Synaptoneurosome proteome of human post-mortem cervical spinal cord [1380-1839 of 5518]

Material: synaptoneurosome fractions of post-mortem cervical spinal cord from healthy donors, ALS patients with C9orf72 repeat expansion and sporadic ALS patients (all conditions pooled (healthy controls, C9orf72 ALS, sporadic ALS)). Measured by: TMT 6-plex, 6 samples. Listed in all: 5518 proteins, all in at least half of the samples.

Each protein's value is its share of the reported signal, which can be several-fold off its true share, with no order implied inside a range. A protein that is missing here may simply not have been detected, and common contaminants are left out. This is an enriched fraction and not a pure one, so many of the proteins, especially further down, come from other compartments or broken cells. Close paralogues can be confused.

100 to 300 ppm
ABCE1 (ATP-binding cassette sub-family E member 1) [P61221]; ACADSB (Short/branched chain specific acyl-CoA dehydrogenase, mitochondrial) [P45954]; ACY1 (Aminoacylase-1) [Q03154]; ANO10 (Anoctamin-10) [Q9NW15]; APEX1 (DNA repair nuclease/redox regulator APEX1) [P27695]; APOH (Beta-2-glycoprotein 1) [P02749]; APOOL (MICOS complex subunit MIC27) [Q6UXV4]; ARF6 (ADP-ribosylation factor 6) [P62330]; ARFGEF3 (Brefeldin A-inhibited guanine nucleotide-exchange protein 3) [Q5TH69]; ARHGAP12 (Rho GTPase-activating protein 12) [Q8IWW6]; ARHGAP35 (Rho GTPase-activating protein 35) [Q9NRY4]; ASMTL (Probable bifunctional dTTP/UTP pyrophosphatase/methyltransferase protein) [O95671]; ATP5PF (ATP synthase peripheral stalk subunit F6, mitochondrial) [P18859]; BAG3 (BAG family molecular chaperone regulator 3) [O95817]; BCS1L (Mitochondrial chaperone BCS1) [Q9Y276]; BTN3A3 (Butyrophilin subfamily 3 member A3) [O00478]; CADM1 (Cell adhesion molecule 1) [Q9BY67]; CAPRIN1 (Caprin-1) [Q14444]; CBR3 (Carbonyl reductase [NADPH] 3) [O75828]; CD47 (Leukocyte surface antigen CD47) [Q08722].
CD82 (CD82 antigen) [P27701]; CDH20 (Cadherin-20) [Q9HBT6]; CISD2 (CDGSH iron-sulfur domain-containing protein 2) [Q8N5K1]; DDHD2 (Triacylglycerol hydrolase DDHD2) [O94830]; DNAJB4 (DnaJ homolog subfamily B member 4) [Q9UDY4]; DPP7 (Dipeptidyl peptidase 2) [Q9UHL4]; ECH1 (Delta(3,5)-Delta(2,4)-dienoyl-CoA isomerase, mitochondrial) [Q13011]; EDNRB (Endothelin receptor type B) [P24530]; EGFR (Epidermal growth factor receptor) [P00533]; EIF2AK2 (Interferon-induced, double-stranded RNA-activated protein kinase) [P19525]; EPS15 (Epidermal growth factor receptor substrate 15) [P42566]; EXOC2 (Exocyst complex component 2) [Q96KP1]; FAH (Fumarylacetoacetase) [P16930]; FAM177A1 (Protein FAM177A1) [Q8N128]; FECH (Ferrochelatase, mitochondrial) [P22830]; GABARAPL2 (Gamma-aminobutyric acid receptor-associated protein-like 2) [P60520]; GDA (Guanine deaminase) [Q9Y2T3]; GDAP1L1 (Ganglioside-induced differentiation-associated protein 1-like 1) [Q96MZ0]; GFM1 (Elongation factor G, mitochondrial) [Q96RP9]; GNAI1 (Guanine nucleotide-binding protein G(i) subunit alpha-1) [P63096].
GPX1 (Glutathione peroxidase 1) [P07203]; H1-0 (Histone H1.0) [P07305]; HACD3 (Very-long-chain (3R)-3-hydroxyacyl-CoA dehydratase 3) [Q9P035]; HDAC11 (Histone deacetylase 11) [Q96DB2]; HNRNPC/HNRNPCL4/HNRNPCL1/… (Heterogeneous nuclear ribonucleoproteins C1/C2) [P07910]; ILF3 (Interleukin enhancer-binding factor 3) [Q12906]; LANCL2 (LanC-like protein 2) [Q9NS86]; LASP1 (LIM and SH3 domain protein 1) [Q14847]; LCMT1 (Leucine carboxyl methyltransferase 1) [Q9UIC8]; LRRC40 (Leucine-rich repeat-containing protein 40) [Q9H9A6]; MAP3K5 (Mitogen-activated protein kinase kinase kinase 5) [Q99683]; MAPRE1 (Microtubule-associated protein RP/EB family member 1) [Q15691]; MON2 (Protein MON2 homolog) [Q7Z3U7]; MTX2 (Metaxin-2) [O75431]; NAA15 (N-alpha-acetyltransferase 15, NatA auxiliary subunit) [Q9BXJ9]; NEK7 (Serine/threonine-protein kinase Nek7) [Q8TDX7]; NENF (Neudesin) [Q9UMX5]; NIBAN2 (Protein Niban 2) [Q96TA1]; NT5DC1 (5'-nucleotidase domain-containing protein 1) [Q5TFE4]; OAT (Ornithine aminotransferase, mitochondrial) [P04181].
OPLAH (5-oxoprolinase) [O14841]; PCK2 (Phosphoenolpyruvate carboxykinase [GTP], mitochondrial) [Q16822]; PDAP1 (28 kDa heat- and acid-stable phosphoprotein) [Q13442]; PHLDB1 (Pleckstrin homology-like domain family B member 1) [Q86UU1]; PIP4K2C (Phosphatidylinositol 5-phosphate 4-kinase type-2 gamma) [Q8TBX8]; PIP5K1A (Phosphatidylinositol 4-phosphate 5-kinase type-1 alpha) [Q99755]; PLEKHD1 (Pleckstrin homology domain-containing family D member 1) [A6NEE1]; PPIL3 (Peptidyl-prolyl cis-trans isomerase-like 3) [Q9H2H8]; PPT1 (Palmitoyl-protein thioesterase 1) [P50897]; PRKCE (Protein kinase C epsilon type) [Q02156]; PSMB3 (Proteasome subunit beta type-3) [P49720]; PSMD12 (26S proteasome non-ATPase regulatory subunit 12) [O00232]; PTGFRN (Prostaglandin F2 receptor negative regulator) [Q9P2B2]; RAB1B (Ras-related protein Rab-1B) [Q9H0U4]; RAB4B (Ras-related protein Rab-4B) [P61018]; RABGGTA (Geranylgeranyl transferase type-2 subunit alpha) [Q92696]; RMDN3 (Regulator of microtubule dynamics protein 3) [Q96TC7]; RPL15 (Large ribosomal subunit protein eL15) [P61313]; RPL18 (Large ribosomal subunit protein eL18) [Q07020]; RPL32 (Large ribosomal subunit protein eL32) [P62910].
RPL35A (Large ribosomal subunit protein eL33) [P18077]; SCCPDH (Saccharopine dehydrogenase-like oxidoreductase) [Q8NBX0]; SCG2 (Secretogranin-2) [P13521]; SEPTIN10 (Septin-10) [Q9P0V9]; SFXN5 (Sideroflexin-5) [Q8TD22]; SIRT5 (NAD-dependent protein deacylase sirtuin-5, mitochondrial) [Q9NXA8]; SKIC2 (Superkiller complex protein 2) [Q15477]; SNAP91 (Clathrin coat assembly protein AP180) [O60641]; SNX3 (Sorting nexin-3) [O60493]; SRR (Serine racemase) [Q9GZT4]; STAM (Signal transducing adapter molecule 1) [Q92783]; THNSL1 (Threonine synthase-like 1) [Q8IYQ7]; TNS1 (Tensin-1) [Q9HBL0]; UGT8 (2-hydroxyacylsphingosine 1-beta-galactosyltransferase) [Q16880]; VPS50 (Syndetin) [Q96JG6].

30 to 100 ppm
AASS (Alpha-aminoadipic semialdehyde synthase, mitochondrial) [Q9UDR5]; ABCA6 (ATP-binding cassette sub-family A member 6) [Q8N139]; ABCF2 (ATP-binding cassette sub-family F member 2) [Q9UG63]; ABHD10 (Palmitoyl-protein thioesterase ABHD10, mitochondrial) [Q9NUJ1]; ABHD12 (Lysophosphatidylserine lipase ABHD12) [Q8N2K0]; ABHD14B (Putative protein-lysine deacylase ABHD14B) [Q96IU4]; ABHD16A (Phosphatidylserine lipase ABHD16A) [O95870]; ABHD6 (Monoacylglycerol lipase ABHD6) [Q9BV23]; ABI1 (Abl interactor 1) [Q8IZP0]; ABLIM1 (Actin-binding LIM protein 1) [O14639]; ACAD9 (Complex I assembly factor ACAD9, mitochondrial) [Q9H845]; ACADS (Short-chain specific acyl-CoA dehydrogenase, mitochondrial) [P16219]; ACE (Angiotensin-converting enzyme) [P12821]; ACSL1 (Long-chain-fatty-acid--CoA ligase 1) [P33121]; ACSS1 (Acetyl-coenzyme A synthetase 2-like, mitochondrial) [Q9NUB1]; ADCY2 (Adenylate cyclase type 2) [Q08462]; ADCYAP1R1 (Pituitary adenylate cyclase-activating polypeptide type I receptor) [P41586]; ADH1B/ADH1A/ADH1C (All-trans-retinol dehydrogenase [NAD(+)] ADH1B) [P00325]; ADSS2 (Adenylosuccinate synthetase isozyme 2) [P30520]; AGK (Acylglycerol kinase, mitochondrial) [Q53H12]; AIF1L (Allograft inflammatory factor 1-like) [Q9BQI0]; AMPD3 (AMP deaminase 3) [Q01432]; ANAPC5 (Anaphase-promoting complex subunit 5) [Q9UJX4]; ANXA3 (Annexin A3) [P12429]; AP1B1 (AP-1 complex subunit beta-1) [Q10567]; AP2S1 (AP-2 complex subunit sigma) [P53680]; APOL2 (Apolipoprotein L2) [Q9BQE5].
APPL1 (DCC-interacting protein 13-alpha) [Q9UKG1]; APRT (Adenine phosphoribosyltransferase) [P07741]; ARFGAP1 (ADP-ribosylation factor GTPase-activating protein 1) [Q8N6T3]; ARFGEF2 (Brefeldin A-inhibited guanine nucleotide-exchange protein 2) [Q9Y6D5]; ARL2 (ADP-ribosylation factor-like protein 2) [P36404]; ARL6 (ADP-ribosylation factor-like protein 6) [Q9H0F7]; ARMC10 (Armadillo repeat-containing protein 10) [Q8N2F6]; ARPC5 (Actin-related protein 2/3 complex subunit 5) [O15511]; ASL (Argininosuccinate lyase) [P04424]; ASPA (Aspartoacylase) [P45381]; ATXN10 (Ataxin-10) [Q9UBB4]; BAG6 (Large proline-rich protein BAG6) [P46379]; BCAT2 (Branched-chain-amino-acid aminotransferase, mitochondrial) [O15382]; BCKDHA (2-oxoisovalerate dehydrogenase subunit alpha, mitochondrial) [P12694]; BCR (Breakpoint cluster region protein) [P11274]; BDH2 (Dehydrogenase/reductase SDR family member 6) [Q9BUT1]; BOLA2 (BolA-like protein 2) [Q9H3K6]; BZW1 (eIF5-mimic protein 2) [Q7L1Q6]; CACYBP (Calcyclin-binding protein) [Q9HB71]; CAMK1D (Calcium/calmodulin-dependent protein kinase type 1D) [Q8IU85]; CAMK2A (Calcium/calmodulin-dependent protein kinase type II subunit alpha) [Q9UQM7]; CAMK2D (Calcium/calmodulin-dependent protein kinase type II subunit delta) [Q13557]; CAMKV (CaM kinase-like vesicle-associated protein) [Q8NCB2]; CAPG (Macrophage-capping protein) [P40121]; CAPNS1 (Calpain small subunit 1) [P04632]; CAST (Calpastatin) [P20810]; CCDC22 (Coiled-coil domain-containing protein 22) [O60826].
CD109 (CD109 antigen) [Q6YHK3]; CDC37 (Hsp90 co-chaperone Cdc37) [Q16543]; CDK5RAP3 (CDK5 regulatory subunit-associated protein 3) [Q96JB5]; CEP170 (Centrosomal protein of 170 kDa) [Q5SW79]; CHGB (Secretogranin-1) [P05060]; CHID1 (Chitinase domain-containing protein 1) [Q9BWS9]; CHMP6 (Charged multivesicular body protein 6) [Q96FZ7]; CHORDC1 (Cysteine and histidine-rich domain-containing protein 1) [Q9UHD1]; CHP1 (Calcineurin B homologous protein 1) [Q99653]; CLASP1 (CLIP-associating protein 1) [Q7Z460]; CLCC1 (Chloride channel CLIC-like protein 1) [Q96S66]; CLDND1 (Claudin domain-containing protein 1) [Q9NY35]; CLU (Clusterin) [P10909]; COASY (Bifunctional coenzyme A synthase) [Q13057]; COPS3 (COP9 signalosome complex subunit 3) [Q9UNS2]; COX7A2L (Cytochrome c oxidase subunit 7A2-like, mitochondrial) [O14548]; COX7C (Cytochrome c oxidase subunit 7C, mitochondrial) [P15954]; CPPED1 (Serine/threonine-protein phosphatase CPPED1) [Q9BRF8]; CRIP2 (Cysteine-rich protein 2) [P52943]; CTNNA1 (Catenin alpha-1) [P35221]; CTNND1 (Catenin delta-1) [O60716]; CUL1 (Cullin-1) [Q13616]; CUL4A (Cullin-4A) [Q13619]; CYB5A (Cytochrome b5) [P00167]; CYBB (NADPH oxidase 2) [P04839]; CYRIA (CYFIP-related Rac1 interactor A) [Q9H0Q0]; DAAM1 (Disheveled-associated activator of morphogenesis 1) [Q9Y4D1].
DBN1 (Drebrin) [Q16643]; DCAKD (Dephospho-CoA kinase domain-containing protein) [Q8WVC6]; DCN (Decorin) [P07585]; DDOST (Dolichyl-diphosphooligosaccharide--protein glycosyltransferase 48 kDa subunit) [P39656]; DDX6 (Probable ATP-dependent RNA helicase DDX6) [P26196]; DIABLO (Diablo IAP-binding mitochondrial protein) [Q9NR28]; DIP2A (Disco-interacting protein 2 homolog A) [Q14689]; DIP2C (Disco-interacting protein 2 homolog C) [Q9Y2E4]; DMXL1 (DmX-like protein 1) [Q9Y485]; DNAJB1 (DnaJ homolog subfamily B member 1) [P25685]; DNAJC5 (DnaJ homolog subfamily C member 5) [Q9H3Z4]; DNAJC7 (DnaJ homolog subfamily C member 7) [Q99615]; DOCK7 (Dedicator of cytokinesis protein 7) [Q96N67]; DUT (Deoxyuridine 5'-triphosphate nucleotidohydrolase, mitochondrial) [P33316]; ECHDC1 (Ethylmalonyl-CoA decarboxylase) [Q9NTX5]; EDIL3 (EGF-like repeat and discoidin I-like domain-containing protein 3) [O43854]; EEF1D (Elongation factor 1-delta) [P29692]; EHD4 (EH domain-containing protein 4) [Q9H223]; EIF3F (Eukaryotic translation initiation factor 3 subunit F) [O00303]; EIF3J (Eukaryotic translation initiation factor 3 subunit J) [O75822]; EIF3M (Eukaryotic translation initiation factor 3 subunit M) [Q7L2H7]; EIF4H (Eukaryotic translation initiation factor 4H) [Q15056]; EIF5 (Eukaryotic translation initiation factor 5) [P55010]; ELMO2 (Engulfment and cell motility protein 2) [Q96JJ3]; ELOC (Elongin-C) [Q15369]; EMC1 (ER membrane protein complex subunit 1) [Q8N766]; EML2 (Echinoderm microtubule-associated protein-like 2) [O95834].
EXOC6B (Exocyst complex component 6B) [Q9Y2D4]; EXOC8 (Exocyst complex component 8) [Q8IYI6]; F2 (Prothrombin) [P00734]; F3 (Tissue factor) [P13726]; FABP3 (Fatty acid-binding protein, heart) [P05413]; FABP5 (Fatty acid-binding protein 5) [Q01469]; FCSK (L-fucose kinase) [Q8N0W3]; FKBP8 (Peptidyl-prolyl cis-trans isomerase FKBP8) [Q14318]; FLII (Protein flightless-1 homolog) [Q13045]; FNBP1 (Formin-binding protein 1) [Q96RU3]; FRYL (Protein furry homolog-like) [O94915]; FYN (Tyrosine-protein kinase Fyn) [P06241]; GAD2 (Glutamate decarboxylase 2) [Q05329]; GALK1 (Galactokinase) [P51570]; GBP1 (Guanylate-binding protein 1) [P32455]; GGT1 (Glutathione hydrolase 1 proenzyme) [P19440]; GIT1 (ARF GTPase-activating protein GIT1) [Q9Y2X7]; GLG1 (Golgi apparatus protein 1) [Q92896]; GLRX (Glutaredoxin-1) [P35754]; GM2A (Ganglioside GM2 activator) [P17900]; GMFB (Glia maturation factor beta) [P60983]; GMPR (GMP reductase 1) [P36959]; GMPR2 (GMP reductase 2) [Q9P2T1]; GPHN (Gephyrin) [Q9NQX3]; GRIA2 (Glutamate receptor 2) [P42262]; GRPEL1 (GrpE protein homolog 1, mitochondrial) [Q9HAV7]; GSDME (Gasdermin-E) [O60443].
GSK3A (Glycogen synthase kinase-3 alpha) [P49840]; HACD2 (Very-long-chain (3R)-3-hydroxyacyl-CoA dehydratase 2) [Q6Y1H2]; HBS1L (HBS1-like protein) [Q9Y450]; HCN2 (Potassium/sodium hyperpolarization-activated cyclic nucleotide-gated channel 2) [Q9UL51]; HERC4 (Probable E3 ubiquitin-protein ligase HERC4) [Q5GLZ8]; HLA-DRA (HLA class II histocompatibility antigen, DR alpha chain) [P01903]; HMGB2 (High mobility group protein B2) [P26583]; HNRNPDL (Heterogeneous nuclear ribonucleoprotein D-like) [O14979]; HNRNPH1 (Heterogeneous nuclear ribonucleoprotein H) [P31943]; HNRNPH3 (Heterogeneous nuclear ribonucleoprotein H3) [P31942]; HNRNPR (Heterogeneous nuclear ribonucleoprotein R) [O43390]; HP1BP3 (Heterochromatin protein 1-binding protein 3) [Q5SSJ5]; HPRT1 (Hypoxanthine-guanine phosphoribosyltransferase) [P00492]; HSD17B11 (Estradiol 17-beta-dehydrogenase 11) [Q8NBQ5]; HSDL1 (Inactive hydroxysteroid dehydrogenase-like protein 1) [Q3SXM5]; IARS1 (Isoleucine--tRNA ligase, cytoplasmic) [P41252]; IGHG4 (Immunoglobulin heavy constant gamma 4) [P01861]; INPP4A (Inositol polyphosphate-4-phosphatase type I A) [Q96PE3]; ISCU (Iron-sulfur cluster assembly enzyme ISCU) [Q9H1K1]; ISOC1 (Isochorismatase domain-containing protein 1) [Q96CN7]; ITM2C (Integral membrane protein 2C) [Q9NQX7]; ITPKB (Inositol-trisphosphate 3-kinase B) [P27987]; JAK1 (Tyrosine-protein kinase JAK1) [P23458]; JAM2 (Junctional adhesion molecule B) [P57087]; KCNA2 (Potassium voltage-gated channel subfamily A member 2) [P16389]; KCTD12 (BTB/POZ domain-containing protein KCTD12) [Q96CX2]; KIF3A (Kinesin-like protein KIF3A) [Q9Y496].
KYAT3 (Kynurenine--oxoglutarate transaminase 3) [Q6YP21]; LAMP1 (Lysosome-associated membrane glycoprotein 1) [P11279]; LAMTOR3 (Ragulator complex protein LAMTOR3) [Q9UHA4]; LARS2 (Leucine--tRNA ligase, mitochondrial) [Q15031]; LIMS1 (LIM and senescent cell antigen-like-containing domain protein 1) [P48059]; LIN7C (Protein lin-7 homolog C) [Q9NUP9]; LITAF (Lipopolysaccharide-induced tumor necrosis factor-alpha factor) [Q99732]; LRRC59 (Leucine-rich repeat-containing protein 59) [Q96AG4]; LSS (Lanosterol synthase) [P48449]; MACROH2A1 (Core histone macro-H2A.1) [O75367]; MAP1S (Microtubule-associated protein 1S) [Q66K74]; MARK2 (Serine/threonine-protein kinase MARK2) [Q7KZI7]; MAT2B (Methionine adenosyltransferase 2 subunit beta) [Q9NZL9]; MFN2 (Mitofusin-2) [O95140]; MICAL3 ([F-actin]-monooxygenase MICAL3) [Q7RTP6]; MINDY1 (Ubiquitin carboxyl-terminal hydrolase MINDY-1) [Q8N5J2]; MLYCD (Malonyl-CoA decarboxylase, mitochondrial) [O95822]; MOBP (Myelin-associated oligodendrocyte basic protein) [Q13875]; MPC2 (Mitochondrial pyruvate carrier 2) [O95563]; MPP1 (55 kDa erythrocyte membrane protein) [Q00013]; MPST (3-mercaptopyruvate sulfurtransferase) [P25325]; MROH1 (Maestro heat-like repeat-containing protein family member 1) [Q8NDA8]; MTARC2 (Mitochondrial amidoxime reducing component 2) [Q969Z3]; MTM1 (Myotubularin) [Q13496]; MTMR2 (Phosphatidylinositol-3,5-bisphosphate 3-phosphatase MTMR2) [Q13614]; MYL12A/MYL12B (Myosin regulatory light chain 12A) [P19105]; MYO9B (Unconventional myosin-IXb) [Q13459].
NANS (N-acetylneuraminate-9-phosphate synthase) [Q9NR45]; NBAS (NBAS subunit of NRZ tethering complex) [A2RRP1]; NCAN (Neurocan core protein) [O14594]; NCEH1 (Neutral cholesterol ester hydrolase 1) [Q6PIU2]; NCSTN (Nicastrin) [Q92542]; NDRG3 (Protein NDRG3) [Q9UGV2]; NDUFA4 (Cytochrome c oxidase subunit NDUFA4) [O00483]; NDUFA5 (NADH dehydrogenase [ubiquinone] 1 alpha subcomplex subunit 5) [Q16718]; NDUFAF2 (NADH dehydrogenase [ubiquinone] 1 alpha subcomplex assembly factor 2) [Q8N183]; NDUFB9 (NADH dehydrogenase [ubiquinone] 1 beta subcomplex subunit 9) [Q9Y6M9]; NDUFS7 (NADH dehydrogenase [ubiquinone] iron-sulfur protein 7, mitochondrial) [O75251]; NEB (Nebulin) [P20929]; NEGR1 (Neuronal growth regulator 1) [Q7Z3B1]; NIPSNAP3B (Protein NipSnap homolog 3B) [Q9BS92]; NLN (Neurolysin, mitochondrial) [Q9BYT8]; NOMO2 (BOS complex subunit NOMO2) [Q5JPE7]; NQO2 (Ribosyldihydronicotinamide dehydrogenase [quinone]) [P16083]; PABPC1/PABPC3 (Polyadenylate-binding protein 1) [P11940]; PAFAH1B3 (Platelet-activating factor acetylhydrolase IB subunit alpha1) [Q15102]; PAK1 (Serine/threonine-protein kinase PAK 1) [Q13153]; PANK4 (4'-phosphopantetheine phosphatase) [Q9NVE7]; PCBD1 (Pterin-4-alpha-carbinolamine dehydratase) [P61457]; PCBP2 (Poly(rC)-binding protein 2) [Q15366]; PCSK1N (ProSAAS) [Q9UHG2]; PDE12 (2',5'-phosphodiesterase 12) [Q6L8Q7]; PDE1C (Dual specificity calcium/calmodulin-dependent 3',5'-cyclic nucleotide phosphodiesterase 1C) [Q14123]; PDHX (Pyruvate dehydrogenase protein X component, mitochondrial) [O00330].
PDK3 ([Pyruvate dehydrogenase (acetyl-transferring)] kinase isozyme 3, mitochondrial) [Q15120]; PDXK (Pyridoxal kinase) [O00764]; PEX5L (PEX5-related protein) [Q8IYB4]; PFDN4 (Prefoldin subunit 4) [Q9NQP4]; PFDN5 (Prefoldin subunit 5) [Q99471]; PFDN6 (Prefoldin subunit 6) [O15212]; PFN2 (Profilin-2) [P35080]; PGAM5 (Serine/threonine-protein phosphatase PGAM5, mitochondrial) [Q96HS1]; PGM3 (Phosphoacetylglucosamine mutase) [O95394]; PGP (Glycerol-3-phosphate phosphatase) [A6NDG6]; PHF24 (PHD finger protein 24) [Q9UPV7]; PI16 (Peptidase inhibitor 16) [Q6UXB8]; PI4KA (Phosphatidylinositol 4-kinase alpha) [P42356]; PIN1 (Peptidyl-prolyl cis-trans isomerase NIMA-interacting 1) [Q13526]; PIR (Pirin) [O00625]; PITHD1 (PITH domain-containing protein 1) [Q9GZP4]; PITPNB (Phosphatidylinositol transfer protein beta isoform) [P48739]; PLAA (Phospholipase A-2-activating protein) [Q9Y263]; PLCB1 (1-phosphatidylinositol 4,5-bisphosphate phosphodiesterase beta-1) [Q9NQ66]; PLCXD3 (PI-PLC X domain-containing protein 3) [Q63HM9]; PLD1 (Phospholipase D1) [Q13393]; PLEKHA5 (Pleckstrin homology domain-containing family A member 5) [Q9HAU0]; PLLP (Plasmolipin) [Q9Y342]; PLPBP (Pyridoxal phosphate homeostasis protein) [O94903]; PLSCR4 (Phospholipid scramblase 4) [Q9NRQ2]; PMPCB (Mitochondrial-processing peptidase subunit beta) [O75439]; PNPLA6 (Patatin-like phospholipase domain-containing protein 6) [Q8IY17].
PNPO (Pyridoxine-5'-phosphate oxidase) [Q9NVS9]; PNPT1 (Polyribonucleotide nucleotidyltransferase 1, mitochondrial) [Q8TCS8]; PPID (Peptidyl-prolyl cis-trans isomerase D) [Q08752]; PPIF (Peptidyl-prolyl cis-trans isomerase F, mitochondrial) [P30405]; PPM1A (Protein phosphatase 1A) [P35813]; PPM1H (Protein phosphatase 1H) [Q9ULR3]; PPP1CB (Serine/threonine-protein phosphatase PP1-beta catalytic subunit) [P62140]; PPP3R1 (Calcineurin subunit B type 1) [P63098]; PPP5C (Serine/threonine-protein phosphatase 5) [P53041]; PRCP (Lysosomal Pro-X carboxypeptidase) [P42785]; PRKAA1 (5'-AMP-activated protein kinase catalytic subunit alpha-1) [Q13131]; PRKAG1 (5'-AMP-activated protein kinase subunit gamma-1) [P54619]; PRKCG (Protein kinase C gamma type) [P05129]; PRMT1 (Protein arginine N-methyltransferase 1) [Q99873]; PSD2 (PH and SEC7 domain-containing protein 2) [Q9BQI7]; PSMD8 (26S proteasome non-ATPase regulatory subunit 8) [P48556]; PTGES2 (Prostaglandin E synthase 2) [Q9H7Z7]; PTK2 (Focal adhesion kinase 1) [Q05397]; PTPRF (Receptor-type tyrosine-protein phosphatase F) [P10586]; PTRHD1 (Putative peptidyl-tRNA hydrolase PTRHD1) [Q6GMV3]; RAB13 (Ras-related protein Rab-13) [P51153]; RAB22A (Ras-related protein Rab-22A) [Q9UL26]; RAB39B (Ras-related protein Rab-39B) [Q96DA2]; RAB4A (Ras-related protein Rab-4A) [P20338]; RAB5A (Ras-related protein Rab-5A) [P20339]; RAB6B (Ras-related protein Rab-6B) [Q9NRW1]; RANBP1 (Ran-specific GTPase-activating protein) [P43487].
RANGAP1 (Ran GTPase-activating protein 1) [P46060]; RCN2 (Reticulocalbin-2) [Q14257]; RGN (Regucalcin) [Q15493]; RNF213 (E3 ubiquitin-protein ligase RNF213) [Q63HN8]; RPH3A (Rabphilin-3A) [Q9Y2J0]; RPL14 (Large ribosomal subunit protein eL14) [P50914]; RPL23 (Large ribosomal subunit protein uL14) [P62829]; RPL26/RPL26L1 (Large ribosomal subunit protein uL24) [P61254]; RPL28 (Large ribosomal subunit protein eL28) [P46779]; RPLP2 (Large ribosomal subunit protein P2) [P05387]; RPS10/RPS10P5 (Small ribosomal subunit protein eS10) [P46783]; RPS11 (Small ribosomal subunit protein uS17) [P62280]; RPS12 (Small ribosomal subunit protein eS12) [P25398]; RPS19 (Small ribosomal subunit protein eS19) [P39019]; RPS26/RPS26P11 (Small ribosomal subunit protein eS26) [P62854]; RPS6 (Small ribosomal subunit protein eS6) [P62753]; RRAS2 (Ras-related protein R-Ras2) [P62070]; S100A1 (Protein S100-A1) [P23297]; S100A4 (Protein S100-A4) [P26447]; SARS2 (Serine--tRNA ligase, mitochondrial) [Q9NP81]; SCAMP1 (Secretory carrier-associated membrane protein 1) [O15126]; SCD5 (Stearoyl-CoA desaturase 5) [Q86SK9]; SCIN (Scinderin) [Q9Y6U3]; SEC24C (Protein transport protein Sec24C) [P53992]; SEC31A (Protein transport protein Sec31A) [O94979]; SERPINB9 (Serpin B9) [P50453]; SESTD1 (SEC14 domain and spectrin repeat-containing protein 1) [Q86VW0].
SGPL1 (Sphingosine-1-phosphate lyase 1) [O95470]; SGTB (Small glutamine-rich tetratricopeptide repeat-containing protein beta) [Q96EQ0]; SHMT2 (Serine hydroxymethyltransferase, mitochondrial) [P34897]; SKIC8 (Superkiller complex protein 8) [Q9GZS3]; SLC14A1 (Urea transporter 1) [Q13336]; SLC25A10 (Mitochondrial dicarboxylate carrier) [Q9UBX3]; SLC25A18 (Mitochondrial glutamate carrier 2) [Q9H1K4]; SLC9A1 (Sodium/hydrogen exchanger 1) [P19634]; SNTB1 (Beta-1-syntrophin) [Q13884]; SNX27 (Sorting nexin-27) [Q96L92]; SNX4 (Sorting nexin-4) [O95219]; SNX9 (Sorting nexin-9) [Q9Y5X1]; SORBS1 (Sorbin and SH3 domain-containing protein 1) [Q9BX66]; SORL1 (Sortilin-related receptor) [Q92673]; SPECC1 (Cytospin-B) [Q5M775]; SQOR (Sulfide:quinone oxidoreductase, mitochondrial) [Q9Y6N5]; SRGAP2/SRGAP2B/SRGAP2C (SLIT-ROBO Rho GTPase-activating protein 2) [O75044]; SRGAP3 (SLIT-ROBO Rho GTPase-activating protein 3) [O43295]; SRP72 (Signal recognition particle subunit SRP72) [O76094]; SSB (Lupus La protein) [P05455]; STEAP3 (Metalloreductase STEAP3) [Q658P3]; STON1 (Stonin-1) [Q9Y6Q2]; STT3A (Dolichyl-diphosphooligosaccharide--protein glycosyltransferase subunit STT3A) [P46977]; STUB1 (E3 ubiquitin-protein ligase CHIP) [Q9UNE7]; STX1A (Syntaxin-1A) [Q16623]; STX7 (Syntaxin-7) [O15400]; SULT1A1/SULT1A4/SULT1A3/… (Sulfotransferase 1A1) [P50225].
SVIP (Small VCP/p97-interacting protein) [Q8NHG7]; TACC1 (Transforming acidic coiled-coil-containing protein 1) [O75410]; TBC1D15 (TBC1 domain family member 15) [Q8TC07]; TFRC (Transferrin receptor protein 1) [P02786]; THOP1 (Thimet oligopeptidase) [P52888]; TIMM29 (Mitochondrial import inner membrane translocase subunit Tim29) [Q9BSF4]; TIMM9 (Mitochondrial import inner membrane translocase subunit Tim9) [Q9Y5J7]; TMED10 (Transmembrane emp24 domain-containing protein 10) [P49755]; TMED2 (Transmembrane emp24 domain-containing protein 2) [Q15363]; TMEM30A (Cell cycle control protein 50A) [Q9NV96]; TMX3 (Protein disulfide-isomerase TMX3) [Q96JJ7]; TNPO3 (Transportin-3) [Q9Y5L0]; TOLLIP (Toll-interacting protein) [Q9H0E2]; TPP1 (Tripeptidyl-peptidase 1) [O14773]; TRAPPC9 (Trafficking protein particle complex subunit 9) [Q96Q05]; TRIM36 (E3 ubiquitin-protein ligase TRIM36) [Q9NQ86]; TTC1 (Tetratricopeptide repeat protein 1) [Q99614]; TTC7B (Tetratricopeptide repeat protein 7B) [Q86TV6]; TUBA8 (Tubulin alpha-8 chain) [Q9NY65]; TWF1 (Twinfilin-1) [Q12792]; TWF2 (Twinfilin-2) [Q6IBS0]; TXN2 (Thioredoxin, mitochondrial) [Q99757]; TXNRD2 (Thioredoxin reductase 2, mitochondrial) [Q9NNW7]; UBE2V2 (Ubiquitin-conjugating enzyme E2 variant 2) [Q15819]; UBE3C (Ubiquitin-protein ligase E3C) [Q15386]; UFSP2 (Ufm1-specific protease 2) [Q9NUQ7]; UQCC2 (Ubiquinol-cytochrome c reductase complex assembly factor 2) [Q9BRT2].
VGF (Neurosecretory protein VGF) [O15240]; VPS13A (Intermembrane lipid transfer protein VPS13A) [Q96RL7]; VPS13D (Intermembrane lipid transfer protein VPS13D) [Q5THJ4]; VPS18 (Vacuolar protein sorting-associated protein 18 homolog) [Q9P253]; VPS33A (Vacuolar protein sorting-associated protein 33A) [Q96AX1]; VPS41 (Vacuolar protein sorting-associated protein 41 homolog) [P49754]; VPS4A (Vacuolar protein sorting-associated protein 4A) [Q9UN37]; VPS53 (Vacuolar protein sorting-associated protein 53 homolog) [Q5VIR6]; VWA5A (von Willebrand factor A domain-containing protein 5A) [O00534]; WDR37 (WD repeat-containing protein 37) [Q9Y2I8]; YWHAQ (14-3-3 protein theta) [P27348]; ZC3H13 (Zinc finger CCCH domain-containing protein 13) [Q5T200]; ZC3HAV1 (Zinc finger CCCH-type antiviral protein 1) [Q7Z2W4]; ZNF534 (Zinc finger protein 534) [Q76KX8].